**actb (Actin, cytoplasmic 1) in Xenopus tropicalis**

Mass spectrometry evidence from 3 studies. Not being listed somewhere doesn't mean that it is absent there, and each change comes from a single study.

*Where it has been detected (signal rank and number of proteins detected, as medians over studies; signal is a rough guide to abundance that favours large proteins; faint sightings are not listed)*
- back skin | rank 67 of 2100 (1 study)
- toe tip | rank 110 of 2300 (1 study)
- toe tip with claw | rank 140 of 2100 (1 study)
- embryo | rank 370 of 1900 (1 study)

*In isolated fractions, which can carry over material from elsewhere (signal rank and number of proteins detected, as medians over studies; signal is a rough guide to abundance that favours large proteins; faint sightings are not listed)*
- skin, stratum corneum | rank 11 of 1200 (1 study)

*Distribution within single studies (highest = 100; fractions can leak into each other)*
- back skin 100, toe tip 47, toe tip with claw 39

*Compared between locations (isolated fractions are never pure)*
- Xenopus tropicalis | clawless outer toe tips vs back skin | 2.2x lower (n=3)
- Xenopus tropicalis | clawed inner toe tips vs back skin | 2.4x lower (n=3)